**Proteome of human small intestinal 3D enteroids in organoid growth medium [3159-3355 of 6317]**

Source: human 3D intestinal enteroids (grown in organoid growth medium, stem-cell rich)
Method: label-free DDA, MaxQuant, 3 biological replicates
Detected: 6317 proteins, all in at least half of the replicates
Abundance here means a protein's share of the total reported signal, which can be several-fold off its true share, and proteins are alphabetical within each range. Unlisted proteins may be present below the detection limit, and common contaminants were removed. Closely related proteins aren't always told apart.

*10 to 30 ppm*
BRISC complex subunit Abraxas 2 (ABRAXAS2)
Activity-dependent neuroprotector homeobox protein (ADNP)
Alpha-2A adrenergic receptor (ADRA2A)
ATPase family gene 2 protein homolog A (AFG2A)
Protein argonaute-2 (AGO2)
GDP-Man:Man(3)GlcNAc(2)-PP-Dol alpha-1,2-mannosyltransferase (ALG11)
Anaphase-promoting complex subunit 7 (ANAPC7)
Ankyrin repeat domain-containing protein 13A (ANKRD13A)
Ankyrin repeat domain-containing protein 17 (ANKRD17)
RNA helicase aquarius (AQR)
Rho GTPase-activating protein 17 (ARHGAP17)
ADP-ribosylation factor-like protein 2 (ARL2)
ADP-ribosylation factor-like protein 6-interacting protein 4 (ARL6IP4)
Activating signal cointegrator 1 complex subunit 2 (ASCC2)
Calcium-transporting ATPase type 2C member 1 (ATP2C1)
V-type proton ATPase subunit S1 (ATP6AP1)
BPTF-associated chromatin complex component 1 (BACC1)
Bcl-2-like protein 13 (BCL2L13)
Protein BUD31 homolog (BUD31)
Bystin (BYSL)
Uncharacterized protein C11orf98 (C11orf98)
Protein Njmu-R1 (C17orf75)
Uncharacterized protein C4orf36 (C4orf36)
Carbonic anhydrase 13 (CA13)
Caspase-8 (CASP8)
Complement decay-accelerating factor (CD55)
Centrin-2 (CETN2)
Cilia- and flagella-associated protein 20 (CFAP20)
Craniofacial development protein 1 (CFDP1)
Chromodomain-helicase-DNA-binding protein 2 (CHD2)
Protein CLEC16A (CLEC16A)
CCR4-NOT transcription complex subunit 3 (CNOT3)
CTTNBP2 N-terminal-like protein (CTTNBP2NL)
DDB1- and CUL4-associated factor 1 (DCAF1)
Deoxycytidine kinase (DCK)
Protein DDI1 homolog 2 (DDI2)
ATP-dependent RNA helicase DDX24 (DDX24)
Putative pre-mRNA-splicing factor ATP-dependent RNA helicase DHX32 (DHX32)
DIS3-like exonuclease 2 (DIS3L2)
Developmentally-regulated GTP-binding protein 2 (DRG2)
Desmoglein-3 (DSG3)
Dual specificity protein phosphatase 23 (DUSP23)
Egl nine homolog 1 (EGLN1)
ER membrane protein complex subunit 4 (EMC4)
ER membrane protein complex subunit 8 (EMC8)
Protein enabled homolog (ENAH)
Endoplasmic reticulum aminopeptidase 2 (ERAP2)
Endoplasmic reticulum lectin 1 (ERLEC1)
Exosome complex component RRP40 (EXOSC3)
Exosome complex component RRP42 (EXOSC7)
Protein FAM136A (FAM136A)
Protein FAM83B (FAM83B)
FERM, ARHGEF and pleckstrin domain-containing protein 1 (FARP1)
FAST kinase domain-containing protein 2, mitochondrial (FASTKD2)
RNA 2'-O-methyltransferase FBLL1 (FBLL1)
FK506-binding protein 15 (FKBP15)
FAD synthase (FLAD1)
Forkhead box protein K1 (FOXK1)
FYVE and coiled-coil domain-containing protein 1 (FYCO1)
Polypeptide N-acetylgalactosaminyltransferase 5 (GALNT5)
Gigaxonin (GAN)
GH3 domain-containing protein (GHDC)
Alanine aminotransferase 2 (GPT2)
General transcription factor IIF subunit 1 (GTF2F1)
Guanylate kinase (GUK1)
2-hydroxyacyl-CoA lyase 1 (HACL1)
HCLS1-associated protein X-1 (HAX1)
Protein HGH1 homolog (HGH1)
High mobility group protein 20A (HMG20A)
Heat shock 70 kDa protein 14 (HSPA14)
Huntingtin-interacting protein K (HYPK)
Alpha-L-iduronidase (IDUA)
Interleukin-18 (IL18)
U3 small nucleolar ribonucleoprotein protein IMP3 (IMP3)
Interferon regulatory factor 2-binding protein 1 (IRF2BP1)
Kelch repeat and BTB domain-containing protein 11 (KBTBD11)
3-ketodihydrosphingosine reductase (KDSR)
Kinesin-like protein KIFC1 (KIFC1)
Lethal(2) giant larvae protein homolog 1 (LLGL1)
Lon protease homolog 2, peroxisomal (LONP2)
Phosphatidate phosphatase LPIN1 (LPIN1)
Melanoma-associated antigen D2 (MAGED2)
Dual specificity mitogen-activated protein kinase kinase 4 (MAP2K4)
Muscleblind-like protein 1 (MBNL1)
Lactadherin (MFGE8)
Migration and invasion enhancer 1 (MIEN1)
ER membrane protein complex subunit 5 (MMGT1)
Large ribosomal subunit protein uL16m (MRPL16)
Large ribosomal subunit protein bL20m (MRPL20)
Large ribosomal subunit protein mL48 (MRPL48)
Large ribosomal subunit protein mL62 (MRPL58)
Large ribosomal subunit protein mL66 (MRPS18A)
Small ribosomal subunit protein mS33 (MRPS33)
Mitochondrial transcription rescue factor 1 (MTRES1)
ATP-dependent (S)-NAD(P)H-hydrate dehydratase (NAXD)
NADH dehydrogenase [ubiquinone] 1 beta subcomplex subunit 5, mitochondrial (NDUFB5)
NADH dehydrogenase [ubiquinone] 1 beta subcomplex subunit 6 (NDUFB6)
Nebulette (NEBL)
Negative elongation factor A (NELFA)
GTPase NRas (NRAS)
Nurim (NRM)
Nuclear ubiquitous casein and cyclin-dependent kinase substrate 1 (NUCKS1)
NudC domain-containing protein 2 (NUDCD2)
Inositol polyphosphate 5-phosphatase OCRL (OCRL)
Opioid growth factor receptor (OGFR)
ORM1-like protein 3 (ORMDL3)
Oxysterol-binding protein-related protein 9 (OSBPL9)
Proteasomal ATPase-associated factor 1 (PAAF1)
InaD-like protein (PATJ)
Protein polybromo-1 (PBRM1)
Choline-phosphate cytidylyltransferase A (PCYT1A/PCYT1B)
Pyruvate dehydrogenase phosphatase regulatory subunit, mitochondrial (PDPR)
Chronophin (PDXP)
Protein pelota homolog (PELO)
Peroxisomal biogenesis factor 19 (PEX19)
GPI ethanolamine phosphate transferase 3, catalytic subunit (PIGO)
Pirin (PIR)
Pleckstrin homology domain-containing family G member 3 (PLEKHG3)
Perilipin-2 (PLIN2)
GDP-fucose protein O-fucosyltransferase 1 (POFUT1)
Pogo transposable element with ZNF domain (POGZ)
Peptidyl-prolyl cis-trans isomerase C (PPIC)
RING-type E3 ubiquitin-protein ligase PPIL2 (PPIL2)
Protoporphyrinogen oxidase (PPOX)
Serine/threonine-protein phosphatase 6 regulatory subunit 2 (PPP6R2)
Inactive tyrosine-protein kinase PRAG1 (PRAG1)
Endothelial protein C receptor (PROCR)
Pre-mRNA-splicing factor 38A (PRPF38A)
Proteasome assembly chaperone 2 (PSMG2)
Prostaglandin reductase 2 (PTGR2)
Protein tyrosine phosphatase type IVA 2 (PTP4A2)
Transcriptional activator protein Pur-alpha (PURA)
Transcriptional regulator protein Pur-beta (PURB)
Pseudouridylate synthase 1 homolog (PUS1)
Queuine tRNA-ribosyltransferase catalytic subunit 1 (QTRT1)
Ras-related protein Rab-20 (RAB20)
Ras-related protein Rab-32 (RAB32)
Ras-related protein Rab-3B (RAB3B)
Ras-related protein Rab-4B (RAB4B)
Ral GTPase-activating protein subunit alpha-2 (RALGAPA2)
Ras GTPase-activating protein 1 (RASA1)
RasGAP-activating-like protein 1 (RASAL1)
RNA binding protein fox-1 homolog 2 (RBFOX2)
Pre-mRNA-splicing factor RBM22 (RBM22)
RNA 3'-terminal phosphate cyclase-like protein (RCL1)
RELT-like protein 1 (RELL1)
GTP-binding protein Rheb (RHEB)
Rho-related GTP-binding protein RhoF (RHOF)
RNA polymerase II-associated protein 3 (RPAP3)
Ribulose-phosphate 3-epimerase (RPE)
Ras-related protein R-Ras2 (RRAS2)
Ribosomal RNA-processing protein 8 (RRP8)
RNA polymerase-associated protein RTF1 homolog (RTF1)
Secretory carrier-associated membrane protein 3 (SCAMP3)
Stromal cell-derived factor 2 (SDF2)
Epimerase family protein SDR39U1 (SDR39U1)
Thioredoxin reductase-like selenoprotein T (SELENOT)
Small G protein signaling modulator 3 (SGSM3)
Protein Shroom3 (SHROOM3)
Single Ig IL-1-related receptor (SIGIRR)
NAD-dependent protein deacylase sirtuin-5, mitochondrial (SIRT5)
Sarcolemmal membrane-associated protein (SLMAP)
SWI/SNF-related matrix-associated actin-dependent regulator of chromatin subfamily B member 1 (SMARCB1)
Synaptosomal-associated protein 29 (SNAP29)
Sortilin (SORT1)
Syntaxin-16 (STX16)
Sulfite oxidase, mitochondrial (SUOX)
Synaptotagmin-like protein 1 (SYTL1)
E3 ubiquitin-protein ligase synoviolin (SYVN1)
TBC1 domain family member 1 (TBC1D1)
TBC1 domain family member 15 (TBC1D15)
Testis-expressed protein 264 (TEX264)
TGF-beta receptor type-1 (TGFBR1)
Voltage-gated chloride channel TMC4 (TMC4)
Transmembrane protease serine 4 (TMPRSS4)
Tumor necrosis factor alpha-induced protein 2 (TNFAIP2)
Torsin-4A (TOR4A)
E3 ubiquitin-protein ligase TRIM56 (TRIM56)
TRIO and F-actin-binding protein (TRIOBP)
Thyroid receptor-interacting protein 11 (TRIP11)
Pachytene checkpoint protein 2 homolog (TRIP13)
tRNA (guanine(27)-N(2))-dimethyltransferase (TRMT1L)
Dolichyl-diphosphooligosaccharide--protein glycosyltransferase subunit TUSC3 (TUSC3)
Ubiquitin conjugation factor E4 B (UBE4B)
Up-regulator of cell proliferation (URGCP)
Vacuolar protein sorting-associated protein 16 homolog (VPS16)
Vacuolar protein sorting-associated protein 18 homolog (VPS18)
Vacuolar protein sorting-associated protein 37B (VPS37B)
Wings apart-like protein homolog (WAPL)
WD repeat-containing protein 44 (WDR44)
WD repeat-containing protein 5 (WDR5)
ATPase WRNIP1 (WRNIP1)
5'-3' exoribonuclease 1 (XRN1)
Synaptobrevin homolog YKT6 (YKT6)
YTH domain-containing protein 1 (YTHDC1)
Zinc finger protein 316 (ZNF316)
Zinc finger Ran-binding domain-containing protein 2 (ZRANB2)